Title: Chlamydomonas reinhardtii RPS9 (Ribosomal protein S9, component of cytosolic 80S ribosome and 40S small subunit)

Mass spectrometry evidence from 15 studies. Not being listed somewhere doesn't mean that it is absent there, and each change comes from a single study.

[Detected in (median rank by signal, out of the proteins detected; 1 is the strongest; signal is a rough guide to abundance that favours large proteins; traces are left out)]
- cultured cells — no. 130 of 1900 (13 studies, middle half 120 to 260)

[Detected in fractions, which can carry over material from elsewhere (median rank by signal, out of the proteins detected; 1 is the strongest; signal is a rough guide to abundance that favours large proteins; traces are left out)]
- cultured cells, extracellular vesicles — no. 170 of 1400 (1 study)
- cultured cells, thylakoids — no. 340 of 2200 (1 study)